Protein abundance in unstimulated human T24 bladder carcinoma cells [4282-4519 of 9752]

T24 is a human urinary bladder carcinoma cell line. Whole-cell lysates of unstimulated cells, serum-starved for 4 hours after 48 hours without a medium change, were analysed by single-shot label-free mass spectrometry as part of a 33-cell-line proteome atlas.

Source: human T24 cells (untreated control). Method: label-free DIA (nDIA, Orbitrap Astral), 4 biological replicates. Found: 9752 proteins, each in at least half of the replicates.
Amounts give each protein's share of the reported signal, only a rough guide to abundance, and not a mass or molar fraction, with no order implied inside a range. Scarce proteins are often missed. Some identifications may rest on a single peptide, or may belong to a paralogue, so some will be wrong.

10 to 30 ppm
• AAK1 – AP2-associated protein kinase 1
• ABCB10 – ATP-binding cassette sub-family B member 10, mitochondrial
• ACSF3 – Malonate--CoA ligase ACSF3, mitochondrial
• AGA – N(4)-(beta-N-acetylglucosaminyl)-L-asparaginase
• AGO3 – Protein argonaute-3
• AIFM2 – Ferroptosis suppressor protein 1
• AKAP8 – A-kinase anchor protein 8
• AKT1S1 – Proline-rich AKT1 substrate 1
• AKT2 – RAC-beta serine/threonine-protein kinase
• ALG1 – Chitobiosyldiphosphodolichol beta-mannosyltransferase
• ALKBH5 – RNA demethylase ALKBH5
• ANAPC16 – Anaphase-promoting complex subunit 16
• ANKMY2 – Ankyrin repeat and MYND domain-containing protein 2
• ANKRD30A – Ankyrin repeat domain-containing protein 30A
• APBB1 – Amyloid beta precursor protein binding family B member 1
• ARAF – Serine/threonine-protein kinase A-Raf
• ARHGEF12 – Rho guanine nucleotide exchange factor 12
• ARL6IP1 – ADP-ribosylation factor-like protein 6-interacting protein 1
• ASL – Argininosuccinate lyase
• ATF7IP – Activating transcription factor 7-interacting protein 1
• AVL9 – Late secretory pathway protein AVL9 homolog
• BABAM1 – BRISC and BRCA1-A complex member 1
• BAIAP2L1 – BAR/IMD domain-containing adapter protein 2-like 1
• BAK1 – Bcl-2 homologous antagonist/killer
• BBX – HMG box transcription factor BBX
• BRD2 – Bromodomain-containing protein 2
• BRIP1 – Fanconi anemia group J protein
• C19orf53 – Leydig cell tumor 10 kDa protein homolog
• CAMSAP2 – Calmodulin-regulated spectrin-associated protein 2
• CARNMT1 – Carnosine N-methyltransferase
• CCDC137 – Coiled-coil domain-containing protein 137
• CCNA2 – Cyclin-A2
• CDC20 – Cell division cycle protein 20 homolog
• CDC42EP2 – Cdc42 effector protein 2
• CDK17 – Cyclin-dependent kinase 17
• CDK6 – Cyclin-dependent kinase 6
• CDS2 – Phosphatidate cytidylyltransferase 2
• CEP44 – Centrosomal protein of 44 kDa
• CEP97 – Centrosomal protein of 97 kDa
• CEPT1 – Choline/ethanolaminephosphotransferase 1
• CERT1 – Ceramide transfer protein
• CHAF1A – Chromatin assembly factor 1 subunit A
• CHM – Rab proteins geranylgeranyltransferase component A 1
• CIAO2A – Cytosolic iron-sulfur assembly component 2A
• CKB – Creatine kinase B-type
• CLCN7 – H(+)/Cl(-) exchange transporter 7
• CMC2 – COX assembly mitochondrial protein 2 homolog
• COG1 – Conserved oligomeric Golgi complex subunit 1
• COQ6 – Ubiquinone biosynthesis monooxygenase COQ6, mitochondrial
• CREB3L1 – Cyclic AMP-responsive element-binding protein 3-like protein 1
• CRLF3 – Cytokine receptor-like factor 3
• CTDP1 – RNA polymerase II subunit A C-terminal domain phosphatase
• CTDSPL2 – CTD small phosphatase-like protein 2
• CTU1 – Cytoplasmic tRNA 2-thiolation protein 1
• CTU2 – Cytoplasmic tRNA 2-thiolation protein 2
• DAPK3 – Death-associated protein kinase 3
• DCTN5 – Dynactin subunit 5
• DDX19B – ATP-dependent RNA helicase DDX19B
• DHRS7B – Dehydrogenase/reductase SDR family member 7B
• DIAPH3 – Protein diaphanous homolog 3
• DIS3L2 – DIS3-like exonuclease 2
• DNM1 – Dynamin-1
• DOCK6 – Dedicator of cytokinesis protein 6
• DUS2 – tRNA-dihydrouridine(20) synthase [NAD(P)+]-like
• EIF2D – Eukaryotic translation initiation factor 2D
• ERCC3 – General transcription and DNA repair factor IIH helicase/translocase subunit XPB
• ERI1 – 3'-5' exoribonuclease 1
• EVPL – Envoplakin
• EXOC6 – Exocyst complex component 6
• FADS1 – Acyl-CoA (8-3)-desaturase
• FANCD2 – Fanconi anemia group D2 protein
• FCHO2 – F-BAR domain only protein 2
• FNBP1L – Formin-binding protein 1-like
• FOXP1 – Forkhead box protein P1
• FUT8 – Alpha-(1,6)-fucosyltransferase
• GAK – Cyclin-G-associated kinase
• GCC2 – GRIP and coiled-coil domain-containing protein 2
• GCSH – Glycine cleavage system H protein, mitochondrial
• GDAP2 – Ganglioside-induced differentiation-associated protein 2
• GIT2 – ARF GTPase-activating protein GIT2
• GPRIN1 – G protein-regulated inducer of neurite outgrowth 1
• GTF2A2 – Transcription initiation factor IIA subunit 2
• GTF2H2 – General transcription factor IIH subunit 2
• GTSE1 – G2 and S phase-expressed protein 1
• GULP1 – PTB domain-containing engulfment adapter protein 1
• HCLS1 – Hematopoietic lineage cell-specific protein
• HIP1 – Huntingtin-interacting protein 1
• HMOX1 – Heme oxygenase 1
• HPF1 – Histone PARylation factor 1
• HS1BP3 – HCLS1-binding protein 3
• HSD17B7 – 3-keto-steroid reductase/17-beta-hydroxysteroid dehydrogenase 7
• ICMT – Protein-S-isoprenylcysteine O-methyltransferase
• INCENP – Inner centromere protein
• INTS10 – Integrator complex subunit 10
• KATNA1 – Katanin p60 ATPase-containing subunit A1
• KIAA1191 – Putative monooxygenase p33MONOX
• KIF14 – Kinesin-like protein KIF14
• KIF1A – Kinesin-like protein KIF1A
• KIF3A – Kinesin-like protein KIF3A
• KIF3B – Kinesin-like protein KIF3B
• KYAT1 – Kynurenine--oxoglutarate transaminase 1
• LPCAT4 – Lysophospholipid acyltransferase LPCAT4
• LRCH3 – DISP complex protein LRCH3
• LRWD1 – Leucine-rich repeat and WD repeat-containing protein 1
• LSR – Lipolysis-stimulated lipoprotein receptor
• LYRM4 – LYR motif-containing protein 4
• LYRM7 – Complex III assembly factor LYRM7
• MAPK13 – Mitogen-activated protein kinase 13
• MAPK15 – Mitogen-activated protein kinase 15
• MB21D2 – Nucleotidyltransferase MB21D2
• MBLAC2 – Acyl-coenzyme A thioesterase MBLAC2
• MCM3AP – Germinal-center associated nuclear protein
• MED13L – Mediator of RNA polymerase II transcription subunit 13-like
• MED14 – Mediator of RNA polymerase II transcription subunit 14
• MIA2 – Melanoma inhibitory activity protein 2
• MIDEAS – Mitotic deacetylase-associated SANT domain protein
• MME – Neprilysin
• MOB4 – MOB-like protein phocein
• MPC2 – Mitochondrial pyruvate carrier 2
• MRFAP1 – MORF4 family-associated protein 1
• MRPS30 – Large ribosomal subunit protein mL65
• MT-ND4 – NADH-ubiquinone oxidoreductase chain 4
• MTG2 – Mitochondrial ribosome-associated GTPase 2
• MTMR6 – Phosphatidylinositol-3,5-bisphosphate 3-phosphatase MTMR6
• NAA20 – N-alpha-acetyltransferase 20
• NAA35 – N-alpha-acetyltransferase 35, NatC auxiliary subunit
• NADSYN1 – Glutamine-dependent NAD(+) synthetase
• NCAPD3 – Condensin-2 complex subunit D3
• NDRG1 – Protein NDRG1
• NDUFAF7 – Protein arginine methyltransferase NDUFAF7, mitochondrial
• NECAP1 – Adaptin ear-binding coat-associated protein 1
• NFIA – Nuclear factor 1 A-type
• NIPBL – Nipped-B-like protein
• NSD2 – Histone-lysine N-methyltransferase NSD2
• NUBPL – Iron-sulfur cluster transfer protein NUBPL
• NUDT16L1 – Tudor-interacting repair regulator protein
• NUDT4B – Diphosphoinositol polyphosphate phosphohydrolase NUDT4B
• NUMBL – Numb-like protein
• OTULIN – Ubiquitin thioesterase otulin
• OXR1 – Oxidation resistance protein 1
• PALS1 – Protein PALS1
• PEX3 – Peroxisomal biogenesis factor 3
• PHF14 – PHD finger protein 14
• PHF3 – PHD finger protein 3
• PHRF1 – PHD and RING finger domain-containing protein 1
• PIGK – GPI-anchor transamidase
• PIK3R2 – Phosphatidylinositol 3-kinase regulatory subunit beta
• PIP4K2A – Phosphatidylinositol 5-phosphate 4-kinase type-2 alpha
• PLEKHF2 – Pleckstrin homology domain-containing family F member 2
• PMM1 – Phosphomannomutase 1
• POLE – DNA polymerase epsilon catalytic subunit A
• POLR2I – DNA-directed RNA polymerase II subunit RPB9
• PPP1R9B – Neurabin-2
• PPP6R1 – Serine/threonine-protein phosphatase 6 regulatory subunit 1
• PRKD2 – Serine/threonine-protein kinase D2
• PRKRIP1 – PRKR-interacting protein 1
• PRNP – Major prion protein
• PRORP – Mitochondrial ribonuclease P catalytic subunit
• PRTFDC1 – Phosphoribosyltransferase domain-containing protein 1
• PTPRK – Receptor-type tyrosine-protein phosphatase kappa
• QPCTL – Glutaminyl-peptide cyclotransferase-like protein
• RAB27A – Ras-related protein Rab-27A
• RAB4A – Ras-related protein Rab-4A
• RAI1 – Retinoic acid-induced protein 1
• RANBP17 – Ran-binding protein 17
• RBMXL1 – RNA binding motif protein, X-linked-like-1
• RDH13 – Retinol dehydrogenase 13
• RFTN1 – Raftlin
• RIC8B – Chaperone Ric-8B
• RING1 – E3 ubiquitin-protein ligase RING1
• RMC1 – Regulator of MON1-CCZ1 complex
• RNASET2 – Ribonuclease T2
• RNF5 – E3 ubiquitin-protein ligase RNF5
• RPL26L1 – Ribosomal protein uL24-like
• RPP14 – Ribonuclease P protein subunit p14
• RPP25 – Ribonuclease P protein subunit p25
• RPP40 – Ribonuclease P protein subunit p40
• RPS6KB1 – Ribosomal protein S6 kinase beta-1
• SACS – Sacsin
• SAP130 – Histone deacetylase complex subunit SAP130
• SBF1 – Myotubularin-related protein 5
• SCARB1 – Scavenger receptor class B member 1
• SCD5 – Stearoyl-CoA desaturase 5
• SCFD2 – Sec1 family domain-containing protein 2
• SCO2 – Protein SCO2 homolog, mitochondrial
• SDE2 – Splicing regulator SDE2
• SGF29 – SAGA-associated factor 29
• SHKBP1 – SH3KBP1-binding protein 1
• SIPA1 – Signal-induced proliferation-associated protein 1
• SLC25A23 – Mitochondrial adenyl nucleotide antiporter SLC25A23
• SLC27A5 – Long-chain fatty acid transport protein 5
• SLC44A1 – Choline transporter-like protein 1
• SLC4A1AP – Kanadaptin
• SLC4A2 – Anion exchange protein 2
• SMAP2 – Stromal membrane-associated protein 2
• SMARCA2 – SWI/SNF-related matrix-associated actin-dependent regulator of chromatin subfamily A member 2
• SMARCAD1 – SWI/SNF-related matrix-associated actin-dependent regulator of chromatin subfamily A containing DEAD/H box 1
• SMG5 – Nonsense-mediated mRNA decay factor SMG5
• SNUPN – Snurportin-1
• SPAST – Spastin
• SPATS2 – Spermatogenesis-associated serine-rich protein 2
• STING1 – Stimulator of interferon genes protein
• STK17A – Serine/threonine-protein kinase 17A
• STRN – Striatin
• SURF2 – Surfeit locus protein 2
• SVBP – Small vasohibin-binding protein
• SYNJ1 – Synaptojanin-1
• TBC1D22A – TBC1 domain family member 22A
• TBC1D2B – TBC1 domain family member 2B
• TBX2 – T-box transcription factor TBX2
• TCP11L1 – T-complex protein 11-like protein 1
• THAP11 – THAP domain-containing protein 11
• THOC7 – THO complex subunit 7
• TIMM17B – Mitochondrial import inner membrane translocase subunit Tim17-B
• TONSL – Tonsoku-like protein
• TRIM26 – Tripartite motif-containing protein 26
• TRPT1 – tRNA 2'-phosphotransferase 1
• TSPAN14 – Tetraspanin-14
• TTC27 – Tetratricopeptide repeat protein 27
• TUBGCP4 – Gamma-tubulin complex component 4
• UBASH3B – Ubiquitin-associated and SH3 domain-containing protein B
• UGT1A10 – UDP-glucuronosyltransferase 1A10
• USP13 – Ubiquitin carboxyl-terminal hydrolase 13
• USP28 – Ubiquitin carboxyl-terminal hydrolase 28
• USP3 – Ubiquitin carboxyl-terminal hydrolase 3
• UXT – Protein UXT
• VIRMA – Protein virilizer homolog
• VMP1 – Vacuole membrane protein 1
• VPS37B – Vacuolar protein sorting-associated protein 37B
• WAPL – Wings apart-like protein homolog
• XPC – DNA repair protein complementing XP-C cells
• ZC3H18 – Zinc finger CCCH domain-containing protein 18
• ZC3HC1 – Zinc finger C3HC-type protein 1
• ZCRB1 – Zinc finger CCHC-type and RNA-binding motif-containing protein 1
• ZDHHC5 – Palmitoyltransferase ZDHHC5
• ZNF592 – Zinc finger protein 592
• ZNF687 – Zinc finger protein 687
• ZNFX1 – NFX1-type zinc finger-containing protein 1